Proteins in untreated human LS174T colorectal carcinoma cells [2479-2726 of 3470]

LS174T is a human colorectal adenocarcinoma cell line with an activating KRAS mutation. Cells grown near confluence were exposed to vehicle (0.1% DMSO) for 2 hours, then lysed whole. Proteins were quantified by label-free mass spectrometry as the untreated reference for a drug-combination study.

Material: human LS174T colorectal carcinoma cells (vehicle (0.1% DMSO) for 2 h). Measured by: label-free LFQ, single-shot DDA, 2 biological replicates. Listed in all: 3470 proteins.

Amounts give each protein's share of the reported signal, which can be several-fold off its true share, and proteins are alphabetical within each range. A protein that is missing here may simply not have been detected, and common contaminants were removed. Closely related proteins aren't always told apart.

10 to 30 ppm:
gene name	protein id	protein name
AACS	Q86V21	Acetoacetyl-CoA synthetase
AARS2	Q5JTZ9	Alanine--tRNA ligase, mitochondrial
ACAD8	Q9UKU7	Isobutyryl-CoA dehydrogenase, mitochondrial
ACBD5	Q5T8D3	Acyl-CoA-binding domain-containing protein 5
AGO2	Q9UKV8	Protein argonaute-2
AGPAT5	Q9NUQ2	1-acyl-sn-glycerol-3-phosphate acyltransferase epsilon
ALDH3A1	P30838	Aldehyde dehydrogenase, dimeric NADP-preferring
ANKS4B	Q8N8V4	Ankyrin repeat and SAM domain-containing protein 4B
ARFGEF1	Q9Y6D6	Brefeldin A-inhibited guanine nucleotide-exchange protein 1
ARID1A	O14497	AT-rich interactive domain-containing protein 1A
ARPP19	P56211	cAMP-regulated phosphoprotein 19
ASPSCR1	Q9BZE9	Tether containing UBX domain for GLUT4
ATP13A1	Q9HD20	Endoplasmic reticulum transmembrane helix translocase
BIRC6	Q9NR09	Dual E2 ubiquitin-conjugating enzyme/E3 ubiquitin-protein ligase BIRC6
BRCC3	P46736	Lys-63-specific deubiquitinase BRCC36
BRK1	Q8WUW1	Protein BRICK1
CASP1	P29466	Caspase-1
CASP7	P55210	Caspase-7
CBR4	Q8N4T8	3-oxoacyl-[acyl-carrier-protein] reductase
CCDC50	Q8IVM0	Coiled-coil domain-containing protein 50
CD47	Q08722	Leukocyte surface antigen CD47
CDK12	Q9NYV4	Cyclin-dependent kinase 12
CDK6	Q00534	Cyclin-dependent kinase 6
CDKN2AIP	Q9NXV6	CDKN2A-interacting protein
CEP131	Q9UPN4	Centrosomal protein of 131 kDa
CERS2	Q96G23	Ceramide synthase 2
CHCHD5	Q9BSY4	Coiled-coil-helix-coiled-coil-helix domain-containing protein 5
CHLSN	Q9BRJ6	Protein cholesin
CHP1	Q99653	Calcineurin B homologous protein 1
CLDN3	O15551	Claudin-3
CLIP1	P30622	CAP-Gly domain-containing linker protein 1
CMC2	Q9NRP2	COX assembly mitochondrial protein 2 homolog
COIL	P38432	Coilin
COQ9	O75208	Ubiquinone biosynthesis protein COQ9, mitochondrial
CUL2	Q13617	Cullin-2
CXADR	P78310	Coxsackievirus and adenovirus receptor
CZIB	Q9NWV4	CXXC motif containing zinc binding protein
DBR1	Q9UK59	Lariat debranching enzyme
DDRGK1	Q96HY6	DDRGK domain-containing protein 1
DDX24	Q9GZR7	ATP-dependent RNA helicase DDX24
DDX41	Q9UJV9	Probable ATP-dependent RNA helicase DDX41
DDX51	Q8N8A6	ATP-dependent RNA helicase DDX51
DEF6	Q9H4E7	Differentially expressed in FDCP 6 homolog
DGLUCY	Q7Z3D6	D-glutamate cyclase, mitochondrial
DHPS	P49366	Deoxyhypusine synthase
DHRS7	Q9Y394	Dehydrogenase/reductase SDR family member 7
DHX36	Q9H2U1	ATP-dependent DNA/RNA helicase DHX36
DNAJC10	Q8IXB1	DnaJ homolog subfamily C member 10
DNAJC19	Q96DA6	Mitochondrial import inner membrane translocase subunit TIM14
DPM3	Q9P2X0	Dolichol-phosphate mannosyltransferase subunit 3
DRG2	P55039	Developmentally-regulated GTP-binding protein 2
EARS2	Q5JPH6	Nondiscriminating glutamyl-tRNA synthetase EARS2, mitochondrial
EDC3	Q96F86	Enhancer of mRNA-decapping protein 3
EED	O75530	Polycomb protein EED
EHMT1	Q9H9B1	Histone-lysine N-methyltransferase EHMT1
EIF4E2	O60573	Eukaryotic translation initiation factor 4E type 2
ELP3	Q9H9T3	Elongator complex protein 3
ENDOD1	O94919	Endonuclease domain-containing 1 protein
ENDOG	Q14249	Endonuclease G, mitochondrial
ERBIN	Q96RT1	Erbin
ERLIN1	O75477	Erlin-1
EXOC1	Q9NV70	Exocyst complex component 1
EZH2	Q15910	Histone-lysine N-methyltransferase EZH2
FAM114A1	Q8IWE2	Protein NOXP20
FAM83B	Q5T0W9	Protein FAM83B
FKBP15	Q5T1M5	FK506-binding protein 15
FLYWCH2	Q96CP2	FLYWCH family member 2
FTO	Q9C0B1	Alpha-ketoglutarate-dependent dioxygenase FTO
GALNT1	Q10472	Polypeptide N-acetylgalactosaminyltransferase 1
GATA6	Q92908	Transcription factor GATA-6
GCC2	Q8IWJ2	GRIP and coiled-coil domain-containing protein 2
GINS4	Q9BRT9	DNA replication complex GINS protein SLD5
GIT1	Q9Y2X7	ARF GTPase-activating protein GIT1
GLA	P06280	Alpha-galactosidase A
GNPDA2	Q8TDQ7	Glucosamine-6-phosphate deaminase 2
GOLIM4	O00461	Golgi integral membrane protein 4
GOLPH3	Q9H4A6	Golgi phosphoprotein 3
GSK3A	P49840	Glycogen synthase kinase-3 alpha
GSTZ1	O43708	Maleylacetoacetate isomerase
GTF3C2	Q8WUA4	General transcription factor 3C polypeptide 2
GTPBP10	A4D1E9	GTP-binding protein 10
GUK1	Q16774	Guanylate kinase
GYG1	P46976	Glycogenin-1
HDHD3	Q9BSH5	Haloacid dehalogenase-like hydrolase domain-containing protein 3
HPF1	Q9NWY4	Histone PARylation factor 1
HRAS	P01112	GTPase HRas
HYPK	Q9NX55	Huntingtin-interacting protein K
IGF2R	P11717	Cation-independent mannose-6-phosphate receptor
ILKAP	Q9H0C8	Integrin-linked kinase-associated serine/threonine phosphatase 2C
IMP4	Q96G21	U3 small nucleolar ribonucleoprotein protein IMP4
IMUP	Q9GZP8	Immortalization up-regulated protein
INTS13	Q9NVM9	Integrator complex subunit 13
IRF2BP1	Q8IU81	Interferon regulatory factor 2-binding protein 1
ISY1	Q9ULR0	Pre-mRNA-splicing factor ISY1 homolog
ITCH	Q96J02	E3 ubiquitin-protein ligase Itchy homolog
JAK1	P23458	Tyrosine-protein kinase JAK1
KEAP1	Q14145	Kelch-like ECH-associated protein 1
KIAA1671	Q9BY89	Uncharacterized protein KIAA1671
KIAA2013	Q8IYS2	Uncharacterized protein KIAA2013
KPNA6	O60684	Importin subunit alpha-7
LAMTOR4	Q0VGL1	Ragulator complex protein LAMTOR4
LGALS8	O00214	Galectin-8
LGALSL	Q3ZCW2	Galectin-related protein
LIG3	P49916	DNA ligase 3
LRRC40	Q9H9A6	Leucine-rich repeat-containing protein 40
LSM14B	Q9BX40	Protein LSM14 homolog B
LZTFL1	Q9NQ48	Leucine zipper transcription factor-like protein 1
MAD1L1	Q9Y6D9	Mitotic spindle assembly checkpoint protein MAD1
MAN2B1	O00754	Lysosomal alpha-mannosidase
MAPK13	O15264	Mitogen-activated protein kinase 13
MAPK14	Q16539	Mitogen-activated protein kinase 14
MARK2	Q7KZI7	Serine/threonine-protein kinase MARK2
MARS2	Q96GW9	Methionine--tRNA ligase, mitochondrial
METTL13	Q8N6R0	eEF1A lysine and N-terminal methyltransferase
METTL26	Q96S19	Methyltransferase-like 26
METTL2B/METTL2A	Q6P1Q9	tRNA N(3)-cytidine methyltransferase METTL2B
MIS18A	Q9NYP9	Protein Mis18-alpha
MPG	P29372	DNA-3-methyladenine glycosylase
MRPL19	P49406	Large ribosomal subunit protein bL19m
MRPL22	Q9NWU5	Large ribosomal subunit protein uL22m
MRPL51	Q4U2R6	Large ribosomal subunit protein mL51
MRPL57	Q9BQC6	Large ribosomal subunit protein mL63
MRPS15	P82914	Small ribosomal subunit protein uS15m
MRPS18A	Q9NVS2	Large ribosomal subunit protein mL66
MRPS5	P82675	Small ribosomal subunit protein uS5m
MRPS6	P82932	Small ribosomal subunit protein bS6m
MRRF	Q96E11	Ribosome-recycling factor, mitochondrial
NAGA	P17050	Alpha-N-acetylgalactosaminidase
NAGK	Q9UJ70	N-acetyl-D-glucosamine kinase
NCBP3	Q53F19	Nuclear cap-binding protein subunit 3
NCOA5	Q9HCD5	Nuclear receptor coactivator 5
NDRG2	Q9UN36	Protein NDRG2
NDUFA2	O43678	NADH dehydrogenase [ubiquinone] 1 alpha subcomplex subunit 2
NDUFAF2	Q8N183	NADH dehydrogenase [ubiquinone] 1 alpha subcomplex assembly factor 2
NDUFS4	O43181	NADH dehydrogenase [ubiquinone] iron-sulfur protein 4, mitochondrial
NEK9	Q8TD19	Serine/threonine-protein kinase Nek9
NELFB	Q8WX92	Negative elongation factor B
NELFCD	Q8IXH7	Negative elongation factor C/D
NHERF2	Q15599	Na(+)/H(+) exchange regulatory cofactor NHE-RF2
NKRF	O15226	NF-kappa-B-repressing factor
NT5DC3	Q86UY8	5'-nucleotidase domain-containing protein 3
NUBP1	P53384	Cytosolic Fe-S cluster assembly factor NUBP1
NUDT15	Q9NV35	Nucleotide triphosphate diphosphatase NUDT15
NUDT9	Q9BW91	ADP-ribose pyrophosphatase, mitochondrial
NUMB	P49757	Protein numb homolog
NXF1	Q9UBU9	Nuclear RNA export factor 1
OVCA2	Q8WZ82	Esterase OVCA2
PAIP2	Q9BPZ3	Polyadenylate-binding protein-interacting protein 2
PBRM1	Q86U86	Protein polybromo-1
PDS5B	Q9NTI5	Sister chromatid cohesion protein PDS5 homolog B
PHF14	O94880	PHD finger protein 14
PINX1	Q96BK5	PIN2/TERF1-interacting telomerase inhibitor 1
PIR	O00625	Pirin
PLEK2	Q9NYT0	Pleckstrin-2
PLK1	P53350	Serine/threonine-protein kinase PLK1
PLOD3	O60568	Multifunctional procollagen lysine hydroxylase and glycosyltransferase LH3
PML	P29590	Protein PML
PNKP	Q96T60	Bifunctional polynucleotide phosphatase/kinase
POLA1	P09884	DNA polymerase alpha catalytic subunit
PON2	Q15165	Serum paraoxonase/arylesterase 2
PPWD1	Q96BP3	Peptidylprolyl isomerase domain and WD repeat-containing protein 1
PREB	Q9HCU5	Guanine nucleotide-exchange factor SEC12
PRIM2	P49643	DNA primase large subunit
PSME3IP1	Q9GZU8	PSME3-interacting protein
PTGR3	Q8N4Q0	Prostaglandin reductase 3
PTPN1	P18031	Tyrosine-protein phosphatase non-receptor type 1
PYCARD	Q9ULZ3	Apoptosis-associated speck-like protein containing a CARD
QPRT	Q15274	Nicotinate-nucleotide pyrophosphorylase [carboxylating]
QTRT1	Q9BXR0	Queuine tRNA-ribosyltransferase catalytic subunit 1
RAB13	P51153	Ras-related protein Rab-13
RAB5A	P20339	Ras-related protein Rab-5A
RBM15	Q96T37	RNA-binding protein 15
RCC1L	Q96I51	RCC1-like G exchanging factor-like protein
RDH13	Q8NBN7	Retinol dehydrogenase 13
REPS1	Q96D71	RalBP1-associated Eps domain-containing protein 1
RIN1	Q13671	Ras and Rab interactor 1
RLIG1	Q8N999	RNA ligase 1
RMDN1	Q96DB5	Regulator of microtubule dynamics protein 1
RNASEH2A	O75792	Ribonuclease H2 subunit A
RNASET2	O00584	Ribonuclease T2
RPP30	P78346	Ribonuclease P protein subunit p30
RSL24D1	Q9UHA3	Probable ribosome biogenesis protein RLP24
RSRC2	Q7L4I2	Arginine/serine-rich coiled-coil protein 2
RTKN	Q9BST9	Rhotekin
SCAF11	Q99590	Protein SCAF11
SCRN2	Q96FV2	Secernin-2
SDF2	Q99470	Stromal cell-derived factor 2
SDHAF2	Q9NX18	Succinate dehydrogenase assembly factor 2, mitochondrial
SH2D4A	Q9H788	SH2 domain-containing protein 4A
SH3KBP1	Q96B97	SH3 domain-containing kinase-binding protein 1
SLAIN2	Q9P270	SLAIN motif-containing protein 2
SNX27	Q96L92	Sorting nexin-27
SNX6	Q9UNH7	Sorting nexin-6
SP1	P08047	Transcription factor Sp1
SPOUT1	Q5T280	28S rRNA (uridine-N(3))-methyltransferase
SPRYD4	Q8WW59	SPRY domain-containing protein 4
SRP19	P09132	Signal recognition particle 19 kDa protein
STAMBP	O95630	STAM-binding protein
STX4	Q12846	Syntaxin-4
STX5	Q13190	Syntaxin-5
STX7	O15400	Syntaxin-7
TAF10	Q12962	Transcription initiation factor TFIID subunit 10
TAGLN	Q01995	Transgelin
TBCE	Q15813	Tubulin-specific chaperone E
TFIP11	Q9UBB9	Tuftelin-interacting protein 11
THG1L	Q9NWX6	Probable tRNA(His) guanylyltransferase
TIMELESS	Q9UNS1	Protein timeless homolog
TJP3	O95049	Tight junction protein ZO-3
TLE3	Q04726	Transducin-like enhancer protein 3
TM9SF4	Q92544	Transmembrane 9 superfamily member 4
TMED3	Q9Y3Q3	Transmembrane emp24 domain-containing protein 3
TOR1AIP1	Q5JTV8	Torsin-1A-interacting protein 1
TOR1AIP2	Q8NFQ8	Torsin-1A-interacting protein 2
TPRN	Q4KMQ1	Taperin
TPX2	Q9ULW0	Targeting protein for Xklp2
TRAPPC4	Q9Y296	Trafficking protein particle complex subunit 4
TRIM26	Q12899	Tripartite motif-containing protein 26
TRIM32	Q13049	E3 ubiquitin-protein ligase TRIM32
TRMT2A	Q8IZ69	tRNA (uracil-5-)-methyltransferase homolog A
TSG101	Q99816	Tumor susceptibility gene 101 protein
TTC19	Q6DKK2	Tetratricopeptide repeat protein 19, mitochondrial
TTC4	O95801	Tetratricopeptide repeat protein 4
TTC9C	Q8N5M4	Tetratricopeptide repeat protein 9C
TUBB3	Q13509	Tubulin beta-3 chain
TXLNG	Q9NUQ3	Gamma-taxilin
TXNDC9	O14530	Thioredoxin domain-containing protein 9
UACA	Q9BZF9	Uveal autoantigen with coiled-coil domains and ankyrin repeats
UBE2A	P49459	Ubiquitin-conjugating enzyme E2 A
UBE2S	Q16763	Ubiquitin-conjugating enzyme E2 S
UBE4A	Q14139	Ubiquitin conjugation factor E4 A
UBXN4	Q92575	UBX domain-containing protein 4
UGT8	Q16880	2-hydroxyacylsphingosine 1-beta-galactosyltransferase
UNC119B	A6NIH7	Protein unc-119 homolog B
USP47	Q96K76	Ubiquitin carboxyl-terminal hydrolase 47
VARS2	Q5ST30	Valine--tRNA ligase, mitochondrial
WAC	Q9BTA9	WW domain-containing adapter protein with coiled-coil
WDR33	Q9C0J8	pre-mRNA 3' end processing protein WDR33
WDR6	Q9NNW5	tRNA (34-2'-O)-methyltransferase regulator WDR6
YJU2	Q9BW85	Splicing factor YJU2
YME1L1	Q96TA2	ATP-dependent zinc metalloprotease YME1L1
YRDC	Q86U90	Threonylcarbamoyl-AMP synthase
YTHDC2	Q9H6S0	3'-5' RNA helicase YTHDC2
ZC3HC1	Q86WB0	Zinc finger C3HC-type protein 1
ZCCHC8	Q6NZY4	Zinc finger CCHC domain-containing protein 8
ZFAND1	Q8TCF1	AN1-type zinc finger protein 1
ZFP91	Q96JP5	E3 ubiquitin-protein ligase ZFP91
ZNF428	Q96B54	Zinc finger protein 428
ZPR1	O75312	Zinc finger protein ZPR1